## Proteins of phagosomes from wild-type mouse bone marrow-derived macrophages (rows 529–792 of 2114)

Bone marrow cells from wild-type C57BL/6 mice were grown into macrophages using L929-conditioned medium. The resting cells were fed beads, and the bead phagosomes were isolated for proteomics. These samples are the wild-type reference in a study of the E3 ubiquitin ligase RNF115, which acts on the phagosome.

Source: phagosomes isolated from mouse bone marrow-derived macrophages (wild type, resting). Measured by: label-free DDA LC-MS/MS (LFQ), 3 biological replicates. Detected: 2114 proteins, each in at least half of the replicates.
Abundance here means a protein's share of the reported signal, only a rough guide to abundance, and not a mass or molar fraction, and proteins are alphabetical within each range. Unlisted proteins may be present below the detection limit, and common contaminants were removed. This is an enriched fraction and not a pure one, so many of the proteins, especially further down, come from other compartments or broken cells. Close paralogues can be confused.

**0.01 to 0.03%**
gene	accession	name	known location
Aatk	Q80YE4	Serine/threonine-protein kinase LMTK1	membrane and cytoplasm
Acat1	Q8QZT1	Acetyl-CoA acetyltransferase, mitochondrial	mitochondrion
Actr3	Q99JY9	Actin-related protein 3	cytoplasm and cytoskeleton
Adam15	O88839	Disintegrin and metalloproteinase domain-containing protein 15	endomembrane system and cell junction
Adam17	Q9Z0F8	Disintegrin and metalloproteinase domain-containing protein 17	cell membrane and secreted
Adcy7	P51829	Adenylate cyclase type 7	membrane
Adgrl2	Q8JZZ7	Adhesion G protein-coupled receptor L2	postsynaptic cell membrane
Agfg1	Q8K2K6	Arf-GAP domain and FG repeat-containing protein 1	nucleus and cytoplasmic vesicle
Agfg2	Q80WC7	Arf-GAP domain and FG repeat-containing protein 2	
Aldh3a2	P47740	Aldehyde dehydrogenase family 3 member A2	membrane and microsome membrane
Antxr2	Q6DFX2	Anthrax toxin receptor 2	membrane
Ap1g1	P22892	AP-1 complex subunit gamma-1	Golgi and cytoplasmic vesicle
Ap1m1	P35585	AP-1 complex subunit mu-1	Golgi and cytoplasmic vesicle
Ap3b1	Q9Z1T1	AP-3 complex subunit beta-1	cytoplasmic vesicle and clathrin-coated vesicle membrane
Apmap	Q9D7N9	Adipocyte plasma membrane-associated protein	membrane
App	P12023	Amyloid-beta precursor protein	cell membrane and membrane
Arf2/Arf1/Arf3	Q8BSL7	ADP-ribosylation factor 2	Golgi
Arf6	P62331	ADP-ribosylation factor 6	cytoplasm and cytosol
Arhgap17	Q3UIA2	Rho GTPase-activating protein 17	membrane and cytoplasm
Arhgdia	Q99PT1	Rho GDP-dissociation inhibitor 1	cytoplasm
Arhgef1	Q61210	Rho guanine nucleotide exchange factor 1	cytoplasm and membrane
Arhgef2	Q60875	Rho guanine nucleotide exchange factor 2	cytoplasm and cytoskeleton
Arl6ip1	Q9JKW0	ADP-ribosylation factor-like protein 6-interacting protein 1	endomembrane system and endoplasmic reticulum
Arpc1b	Q9WV32	Actin-related protein 2/3 complex subunit 1B	cytoplasm and cytoskeleton
Atl3	Q91YH5	Atlastin-3	endoplasmic reticulum
Atp11c	Q9QZW0	Phospholipid-transporting ATPase 11C	cell membrane and endoplasmic reticulum
Atp2a3	Q64518	Sarcoplasmic/endoplasmic reticulum calcium ATPase 3	endoplasmic reticulum and sarcoplasmic reticulum membrane
Atp5f1c	Q91VR2	ATP synthase F(1) complex subunit gamma, mitochondrial	mitochondrion
Atp5pb	Q9CQQ7	ATP synthase peripheral stalk subunit b, mitochondrial	mitochondrion
Atp6v1d	P57746	V-type proton ATPase subunit D	membrane and cytoplasmic vesicle
Atp9b	P98195	Probable phospholipid-transporting ATPase IIB	Golgi
Atxn2l	Q7TQH0	Ataxin-2-like protein	membrane and cytoplasm
Basp1	Q91XV3	Brain acid soluble protein 1	cell membrane and cell projection
Brox	Q8K2Q7	BRO1 domain-containing protein BROX	nucleus
Capn1	O35350	Calpain-1 catalytic subunit	cytoplasm and cell membrane
Capn5	O08688	Calpain-5	
Capza1	P47753	F-actin-capping protein subunit alpha-1	cytoplasm and cytoskeleton
Ccdc93	Q7TQK5	Coiled-coil domain-containing protein 93	early endosome
Cct3	P80318	T-complex protein 1 subunit gamma	cytoplasm
Cd1d1/Cd1d2	P11609	Antigen-presenting glycoprotein CD1d1	cell membrane and endosome membrane
Cd300ld3	Q6SJQ5	CMRF35-like molecule 3	cell membrane and early endosome
Cd72	P21855	B-cell differentiation antigen CD72	membrane
Cdc42se2	Q8BGH7	CDC42 small effector protein 2	cytoplasm and cytoskeleton
Cebpzos	Q8BTE5	Protein CEBPZOS	mitochondrion
Chmp2b	Q8BJF9	Charged multivesicular body protein 2b	cytoplasm and cytosol
Chmp3	Q9CQ10	Charged multivesicular body protein 3	cytoplasm and cytosol
Ckap5	A2AGT5	Cytoskeleton-associated protein 5	cytoplasm and cytoskeleton
Clcn5	Q9WVD4	H(+)/Cl(-) exchange transporter 5	Golgi and endosome membrane
Clec6a	Q9JKF4	C-type lectin domain family 6 member A	cell membrane
Clint1	Q99KN9	Clathrin interactor 1	cytoplasm and perinuclear region
Clptm1	Q8VBZ3	Putative lipid scramblase CLPTM1	membrane
Cndp2	Q9D1A2	Cytosolic non-specific dipeptidase	cytoplasm
Cnpy2	Q9QXT0	Protein canopy homolog 2	endoplasmic reticulum
Cnpy3	Q9DAU1	Protein canopy homolog 3	endoplasmic reticulum
Col1a1	P11087	Collagen alpha-1(I) chain	secreted and extracellular space
Colgalt1	Q8K297	Procollagen galactosyltransferase 1	endoplasmic reticulum
Cox6b1	P56391	Cytochrome c oxidase subunit 6B1	mitochondrion
Cox6c	Q9CPQ1	Cytochrome c oxidase subunit 6C	mitochondrion
Cpd	O89001	Carboxypeptidase D	cell membrane
Cpne3	Q8BT60	Copine-3	nucleus and cytoplasm
Crlf2	Q8CII9	Cytokine receptor-like factor 2	cell membrane and secreted
Ctsc	P97821	Dipeptidyl peptidase 1	lysosome
Ctsl	P06797	Procathepsin L	lysosome and apical cell membrane
Cwc15	Q9JHS9	Spliceosome-associated protein CWC15 homolog	nucleus
Cyb5b	Q9CQX2	Cytochrome b5 type B	mitochondrion
Cyrib	Q921M7	CYFIP-related Rac1 interactor B	membrane and mitochondrion
Daglb	Q91WC9	Diacylglycerol lipase-beta	cell membrane
Ddx1	Q91VR5	ATP-dependent RNA helicase DDX1	nucleus and cytoplasm
Ddx42	Q810A7	ATP-dependent RNA helicase DDX42	cytoplasm and nucleus
Dhrs1	Q99L04	Dehydrogenase/reductase SDR family member 1	endoplasmic reticulum
Diaph1	O08808	Protein diaphanous homolog 1	cell membrane and cell projection
Dnajc8	Q6NZB0	DnaJ homolog subfamily C member 8	nucleus
Dnase1l1	Q9D7J6	Deoxyribonuclease-1-like 1	endoplasmic reticulum
Dock10	Q8BZN6	Dedicator of cytokinesis protein 10	nucleus and cytoplasm
Drg1	P32233	Developmentally-regulated GTP-binding protein 1	nucleus and cytoplasm
Dsp	E9Q557	Desmoplakin	cell junction and desmosome
Dusp3	Q9D7X3	Dual specificity protein phosphatase 3	nucleus and cytoplasm
Dync1h1	Q9JHU4	Cytoplasmic dynein 1 heavy chain 1	cytoplasm and cytoskeleton
Eef2	P58252	Elongation factor 2	cytoplasm and nucleus
Efr3a	Q8BG67	Protein EFR3 homolog A	cell membrane and cytoplasm
Eif1	P48024	Eukaryotic translation initiation factor 1	cytoplasm
Eif3c	Q8R1B4	Eukaryotic translation initiation factor 3 subunit C	cytoplasm
Eif3d	O70194	Eukaryotic translation initiation factor 3 subunit D	cytoplasm
Eif3i	Q9QZD9	Eukaryotic translation initiation factor 3 subunit I	cytoplasm
Emc1	Q8C7X2	ER membrane protein complex subunit 1	endoplasmic reticulum
Emc2	Q9CRD2	ER membrane protein complex subunit 2	endoplasmic reticulum
Epb41	P48193	Protein 4.1	nucleus and cytoplasm
Esyt2	Q3TZZ7	Extended synaptotagmin-2	cell membrane and endoplasmic reticulum
Etfa	Q99LC5	Electron transfer flavoprotein subunit alpha, mitochondrial	mitochondrion
Evi2b	Q8VD58	Protein EVI2B	membrane
Fcgr3	P08508	Low affinity immunoglobulin gamma Fc region receptor III	cell membrane
Fermt3	Q8K1B8	Fermitin family homolog 3	cell projection and podosome
Fkbp8	O35465	Peptidyl-prolyl cis-trans isomerase FKBP8	mitochondrion
Flvcr1	B2RXV4	Choline/ethanolamine transporter FLVCR1	cell membrane and mitochondrion
Fth1	P09528	Ferritin heavy chain	cytoplasm and cytoplasmic vesicle
Fyn	P39688	Tyrosine-protein kinase Fyn	cytoplasm and nucleus
G3bp2	P97379	Ras GTPase-activating protein-binding protein 2	cytoplasm and stress granule
Gclm	O09172	Glutamate--cysteine ligase regulatory subunit	
Gdi2	Q61598	Rab GDP dissociation inhibitor beta	cytoplasm and membrane
Gla	P51569	Alpha-galactosidase A	lysosome
Glipr1	Q9CWG1	Glioma pathogenesis-related protein 1	membrane
Glmp	Q9JHJ3	Glycosylated lysosomal membrane protein	lysosome
H3-3a/H3c2/H3c1/…	P84244	Histone H3.3	nucleus and chromosome
Hadha	Q8BMS1	Trifunctional enzyme subunit alpha, mitochondrial	mitochondrion
Hadhb	Q99JY0	Trifunctional enzyme subunit beta, mitochondrial	mitochondrion and endoplasmic reticulum
Hcfc1	Q61191	Host cell factor 1	nucleus and cytoplasm
Hdlbp	Q8VDJ3	Vigilin	cytoplasm and nucleus
Hgs	Q99LI8	Hepatocyte growth factor-regulated tyrosine kinase substrate	cytoplasm and early endosome membrane
Hist1h2ap/Hist1h2ao/Hist1h2an/…	C0HKE9	Histone H2A type 1-P	nucleus and chromosome
Hmgb1	P63158	High mobility group protein B1	nucleus and cytoplasm
Hnrnpab	Q99020	Heterogeneous nuclear ribonucleoprotein A/B	nucleus and cytoplasm
Hnrnpd	Q60668	Heterogeneous nuclear ribonucleoprotein D0	nucleus and cytoplasm
Hnrnph1	O35737	Heterogeneous nuclear ribonucleoprotein H	nucleus and nucleoplasm
Hspe1	Q64433	10 kDa heat shock protein, mitochondrial	mitochondrion
Igbp1	Q61249	Immunoglobulin-binding protein 1	cytoplasm
Igsf8	Q8R366	Immunoglobulin superfamily member 8	cell membrane
Il16	O54824	Pro-interleukin-16	secreted and cytoplasm
Ilk	O55222	Scaffold protein ILK	cell junction and focal adhesion
Itfg1	Q99KW9	T-cell immunomodulatory protein	secreted and membrane
Itga4	Q00651	Integrin alpha-4	membrane
Itgb3	O54890	Integrin beta-3	cell membrane and cell projection
Itm2b	O89051	Integral membrane protein 2B	Golgi and cell membrane
Lair1	Q8BG84	Leukocyte-associated immunoglobulin-like receptor 1	cell membrane
Ldha	P06151	L-lactate dehydrogenase A chain	cytoplasm
Ldlr	P35951	Low-density lipoprotein receptor	cell membrane and membrane
Lgals8	Q9JL15	Galectin-8	cytoplasmic vesicle and cytoplasm
Lmna	P48678	Prelamin-A/C	nucleus and nucleoplasm
Lpp	Q8BFW7	Lipoma-preferred partner homolog	nucleus and cytoplasm
Lsp1	P19973	Lymphocyte-specific protein 1	cell membrane
Manf	Q9CXI5	Mesencephalic astrocyte-derived neurotrophic factor	secreted and endoplasmic reticulum
Mgst1	Q91VS7	Microsomal glutathione S-transferase 1	endoplasmic reticulum and mitochondrion
Milr1	Q3TB92	Allergin-1	cell membrane and secreted
Mtco2	P00405	Cytochrome c oxidase subunit 2	mitochondrion
Myo1f	P70248	Unconventional myosin-If	
Nagpa	Q8BJ48	N-acetylglucosamine-1-phosphodiester alpha-N-acetylglucosaminidase	Golgi
Ncf1	Q09014	Neutrophil cytosol factor 1	cytoplasm and cytosol
Ncln	Q8VCM8	BOS complex subunit NCLN	endoplasmic reticulum
Nme1	P15532	Nucleoside diphosphate kinase A	cytoplasm and nucleus
Nomo1	Q6GQT9	BOS complex subunit NOMO1	endoplasmic reticulum
Npm1	Q61937	Nucleophosmin	nucleus and nucleolus
Nras	P08556	GTPase NRas	cell membrane and Golgi
Numb	Q9QZS3	Protein numb homolog	cell membrane and endosome membrane
Ogdh	Q60597	2-oxoglutarate dehydrogenase complex component E1	mitochondrion and nucleus
Ostf1	Q62422	Osteoclast-stimulating factor 1	cytoplasm
Oxct1	Q9D0K2	Succinyl-CoA:3-ketoacid coenzyme A transferase 1, mitochondrial	mitochondrion
P10404	P10404	MLV-related proviral Env polyprotein	virion membrane and cell membrane
Pacc1	Q9D771	Proton-activated chloride channel	cell membrane
Pcyox1	Q9CQF9	Prenylcysteine oxidase 1	lysosome
Pdcd6	P12815	Programmed cell death protein 6	endoplasmic reticulum and cytoplasmic vesicle
Pf4	Q9Z126	Platelet factor 4	secreted
Pgrmc1	O55022	Membrane-associated progesterone receptor component 1	microsome membrane and endoplasmic reticulum
Pi4ka	E9Q3L2	Phosphatidylinositol 4-kinase alpha	cytoplasm and cell membrane
Pin1	Q9QUR7	Peptidyl-prolyl cis-trans isomerase NIMA-interacting 1	nucleus and cytoplasm
Pip4p1	Q3TWL2	Type 1 phosphatidylinositol 4,5-bisphosphate 4-phosphatase	late endosome membrane and lysosome
Pld3	O35405	5'-3' exonuclease PLD3	endoplasmic reticulum and lysosome
Prkcd	P28867	Protein kinase C delta type	cytoplasm and perinuclear region
Ptbp3	Q8BHD7	Polypyrimidine tract-binding protein 3	
Ptgfrn	Q9WV91	Prostaglandin F2 receptor negative regulator	endoplasmic reticulum and Golgi
Ptpn1	P35821	Tyrosine-protein phosphatase non-receptor type 1	endoplasmic reticulum
Ptprj	Q64455	Receptor-type tyrosine-protein phosphatase eta	cell membrane and cell projection
Rab12	P35283	Ras-related protein Rab-12	recycling endosome membrane and lysosome
Rab4b	Q91ZR1	Ras-related protein Rab-4B	cell membrane and early endosome membrane
Rab7b	Q8VEA8	Ras-related protein Rab-7b	late endosome and lysosome
Rap2c	Q8BU31	Ras-related protein Rap-2c	cytoplasm and recycling endosome membrane
Rasa3	Q60790	Ras GTPase-activating protein 3	
Ripk1	Q60855	Receptor-interacting serine/threonine-protein kinase 1	cytoplasm and cell membrane
Rmc1	Q8VC42	Regulator of MON1-CCZ1 complex	lysosome and late endosome membrane
Rnf13	O54965	E3 ubiquitin-protein ligase RNF13	endoplasmic reticulum and late endosome membrane
Rpl30	P62889	Large ribosomal subunit protein eL30	cytoplasm
Rpl9	P51410	Large ribosomal subunit protein uL6	cytoplasm
Rps14	P62264	Small ribosomal subunit protein uS11	cytoplasm and nucleus
Rps16	P14131	Small ribosomal subunit protein uS9	cytoplasm and nucleus
Rps27l	Q6ZWY3	Small ribosomal subunit protein eS27-like	
Rps28	P62858	Small ribosomal subunit protein eS28	cytoplasm and cytosol
Rpsa	P14206	Small ribosomal subunit protein uS2	cell membrane and cytoplasm
Rras	P10833	Ras-related protein R-Ras	cell membrane
Rtn3	Q9ES97	Reticulon-3	endoplasmic reticulum and Golgi
Rufy2	Q8R4C2	RUN and FYVE domain-containing protein 2	nucleus
S100a4	P07091	Protein S100-A4	secreted and nucleus
Scarf1	Q5ND28	Scavenger receptor class F member 1	membrane
Scpep1	Q920A5	Retinoid-inducible serine carboxypeptidase	secreted
Sec16a	E9QAT4	Protein transport protein Sec16A	endoplasmic reticulum and Golgi
Sec61a1/Sec61a2	P61620	Protein transport protein Sec61 subunit alpha isoform 1	endoplasmic reticulum
Sel1l	Q9Z2G6	Protein sel-1 homolog 1	endoplasmic reticulum
Septin2	P42208	Septin-2	cytoplasm and cytoskeleton
Septin7	O55131	Septin-7	cytoplasm and chromosome
Serpinc1	P32261	Antithrombin-III	secreted and extracellular space
Skap2	Q3UND0	Src kinase-associated phosphoprotein 2	cytoplasm
Slc12a4	Q9JIS8	Solute carrier family 12 member 4	cell membrane
Slc12a6	Q924N4	Solute carrier family 12 member 6	cell membrane and basolateral cell membrane
Slc12a7	Q9WVL3	Solute carrier family 12 member 7	cell membrane
Slc16a1	P53986	Monocarboxylate transporter 1	cell membrane and basolateral cell membrane
Slc2a1	P17809	Solute carrier family 2, facilitated glucose transporter member 1	cell membrane and photoreceptor inner segment
Smap1	Q91VZ6	Stromal membrane-associated protein 1	cell membrane
Smap2	Q7TN29	Stromal membrane-associated protein 2	cytoplasm
Snap29	Q9ERB0	Synaptosomal-associated protein 29	cytoplasm and Golgi
Snd1	Q78PY7	Staphylococcal nuclease domain-containing protein 1	cytoplasm and nucleus
Snx29	Q9D3S3	Sorting nexin-29	
Snx30	Q8CE50	Sorting nexin-30	early endosome membrane
Spg21	Q9CQC8	Maspardin	cytoplasm
Sptbn1	Q62261	Spectrin beta chain, non-erythrocytic 1	cytoplasm and cytoskeleton
Sqor	Q9R112	Sulfide:quinone oxidoreductase, mitochondrial	mitochondrion
Srprb	P47758	Signal recognition particle receptor subunit beta	endoplasmic reticulum
Srrm2	Q8BTI8	Serine/arginine repetitive matrix protein 2	nucleus
Ssr3	Q9DCF9	Translocon-associated protein subunit gamma	endoplasmic reticulum
Stam2	O88811	Signal transducing adapter molecule 2	cytoplasm and early endosome membrane
Stmn1	P54227	Stathmin	cytoplasm and cytoskeleton
Stx2	Q00262	Syntaxin-2	membrane
Stxbp3	Q60770	Syntaxin-binding protein 3	cytoplasm and cytosol
Tapbp	Q9R233	Tapasin	endoplasmic reticulum
Tardbp	Q921F2	TAR DNA-binding protein 43	nucleus and cytoplasm
Tes	P47226	Testin	cytoplasm and cell junction
Tmem109	Q3UBX0	Voltage-gated monoatomic cation channel TMEM109	nucleus and endoplasmic reticulum
Tmpo	Q61029	Lamina-associated polypeptide 2, isoforms beta/delta/epsilon/gamma	nucleus and chromosome
Tmx3	Q8BXZ1	Protein disulfide-isomerase TMX3	endoplasmic reticulum
Tnfrsf1b	P25119	Tumor necrosis factor receptor superfamily member 1B	membrane
Tom1	O88746	Target of Myb1 membrane trafficking protein	cytoplasm and endosome membrane
Tpi1	P17751	Triosephosphate isomerase	cytoplasm
Trappc3	O55013	Trafficking protein particle complex subunit 3	Golgi and endoplasmic reticulum
Tsg101	Q61187	Tumor susceptibility gene 101 protein	cytoplasm and early endosome membrane
Ttyh2	Q3TH73	Protein tweety homolog 2	cell membrane
Tubb4b	P68372	Tubulin beta-4B chain	cytoplasm and cytoskeleton
Txndc5	Q91W90	Thioredoxin domain-containing protein 5	endoplasmic reticulum
Unc13d	B2RUP2	Protein unc-13 homolog D	cytoplasm and membrane
Unc93b1	Q8VCW4	Protein unc-93 homolog B1	endoplasmic reticulum and endosome
Uqcrc2	Q9DB77	Cytochrome b-c1 complex subunit 2, mitochondrial	mitochondrion
Vapb	Q9QY76	Vesicle-associated membrane protein-associated protein B	endoplasmic reticulum
Vasp	P70460	Vasodilator-stimulated phosphoprotein	cytoplasm and cytoskeleton
Vdac3	Q60931	Non-selective voltage-gated ion channel VDAC3	mitochondrion and membrane
Vps16	Q920Q4	Vacuolar protein sorting-associated protein 16 homolog	late endosome membrane and lysosome
Vps26b	Q8C0E2	Vacuolar protein sorting-associated protein 26B	cytoplasm and membrane
Vps33a	Q9D2N9	Vacuolar protein sorting-associated protein 33A	cytoplasmic vesicle and late endosome membrane
Vps39	Q8R5L3	Vam6/Vps39-like protein	cytoplasm and lysosome
Vps4b	P46467	Vacuolar protein sorting-associated protein 4B	late endosome membrane
Vti1a	O89116	Vesicle transport through interaction with t-SNAREs homolog 1A	Golgi
Washc1	Q8VDD8	WASH complex subunit 1	early endosome membrane and recycling endosome membrane
Wdr81	Q5ND34	WD repeat-containing protein 81	early endosome membrane and late endosome membrane
Xrn2	Q9DBR1	5'-3' exoribonuclease 2	nucleus and nucleolus
Ywhab	Q9CQV8	14-3-3 protein beta/alpha	cytoplasm and melanosome
Ywhae	P62259	14-3-3 protein epsilon	nucleus and cytoplasm
Ywhag	P61982	14-3-3 protein gamma	cytoplasm and cytosol

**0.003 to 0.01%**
gene name	accession	protein name	known location
Alg5	Q9DB25	Dolichyl-phosphate beta-glucosyltransferase	endoplasmic reticulum
Ap3m1	Q9JKC8	AP-3 complex subunit mu-1	Golgi and cytoplasmic vesicle membrane
Arhgdib	Q61599	Rho GDP-dissociation inhibitor 2	cytoplasm and cytosol
Bub3	Q9WVA3	Mitotic checkpoint protein BUB3	nucleus and chromosome
Cmas	Q99KK2	N-acylneuraminate cytidylyltransferase	nucleus
Cyfip1	Q7TMB8	Cytoplasmic FMR1-interacting protein 1	cytoplasm and perinuclear region
Derpc	P0CG14	Decreased expression in renal and prostate cancer protein	nucleus
Erap1	Q9EQH2	Endoplasmic reticulum aminopeptidase 1	endoplasmic reticulum
Etfb	Q9DCW4	Electron transfer flavoprotein subunit beta	mitochondrion
Igfbp2	P47877	Insulin-like growth factor-binding protein 2	secreted
Necap2	Q9D1J1	Adaptin ear-binding coat-associated protein 2	cytoplasmic vesicle and clathrin-coated vesicle membrane
Ptpn23	Q6PB44	Tyrosine-protein phosphatase non-receptor type 23	nucleus and cytoplasm
Pttg1ip	Q8R143	Pituitary tumor-transforming gene 1 protein-interacting protein	cell membrane and cytoplasm
Rhob	P62746	Rho-related GTP-binding protein RhoB	late endosome membrane and cell membrane
Rpl22	P67984	Large ribosomal subunit protein eL22	cytoplasm
Sec11a	Q9R0P6	Signal peptidase complex catalytic subunit SEC11A	endoplasmic reticulum
Slc25a24	Q8BMD8	Mitochondrial adenyl nucleotide antiporter SLC25A24	mitochondrion
Slc35f6	Q8VE96	Solute carrier family 35 member F6	mitochondrion and lysosome
Snx16	Q8C080	Sorting nexin-16	early endosome membrane and late endosome membrane
Tap1	P21958	Antigen peptide transporter 1	endoplasmic reticulum
Tmed4	Q8R1V4	Transmembrane emp24 domain-containing protein 4	endoplasmic reticulum
Ubap2	Q91VX2	Ubiquitin-associated protein 2	nucleus and chromosome
Ube2m	P61082	NEDD8-conjugating enzyme Ubc12	